Title: YLR345W – Putative 6-phosphofructo-2-kinase/fructose-2,6-bisphosphatase YLR345W in Saccharomyces cerevisiae

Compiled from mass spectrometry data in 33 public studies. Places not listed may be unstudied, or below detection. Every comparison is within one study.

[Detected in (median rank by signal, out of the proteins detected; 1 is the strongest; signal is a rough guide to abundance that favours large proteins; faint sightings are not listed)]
  meiotic cells  no. 1300 of 2600 (1 study)
  cultured cells  no. 2000 of 3700 (26 studies, middle half 1600 to 2400)

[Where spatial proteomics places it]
  cytosol  yeast cells

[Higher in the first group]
  tunicamycin (4 h) vs untreated, in wild-type Saccharomyces cerevisiae cells grown in SCD medium: 8.4x (n=4)
  rpn4 deletion vs wild type, both untreated, in wild-type Saccharomyces cerevisiae cells grown in SCD medium: 2.7x (n=4)
  tunicamycin (4 h) vs untreated, in rpn4 deletion cells, in wild-type Saccharomyces cerevisiae cells grown in SCD medium: 2.9x (n=4)
  ups1Δ vs wild type, in Saccharomyces cerevisiae cells grown in synthetic complete glucose medium: 1.8x (n=4)
  2 h glycerol at 37°C vs glucose, wild type, in Saccharomyces cerevisiae BY4741 cells: 2.5x (n=4)
  8 mM DTT (2 h) vs untreated, in whole-cell homogenate of Saccharomyces cerevisiae (strain SSY122) cells grown in SCD medium: 2.5x (n=3)
  2 ug/ml tunicamycin (3 h) vs untreated, in whole-cell homogenate of Saccharomyces cerevisiae (strain SSY122) cells grown in SCD medium: 3.8x (n=3)
  ethanol vs glucose as carbon source, wild type, in Saccharomyces cerevisiae cells: 23x (n=4)

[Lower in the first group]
  2 h recovery vs YPE growth, wild type, in Saccharomyces cerevisiae cells: 1.8x (n=3)

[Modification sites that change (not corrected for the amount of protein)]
  S389 phosphorylation (Q06137): nocodazole mitotic arrest (90 min) vs early S-phase (30 min) after release from G1, in W303 Saccharomyces cerevisiae cells synchronized in G1 with alpha factor and released: 1.5x lower (n=3)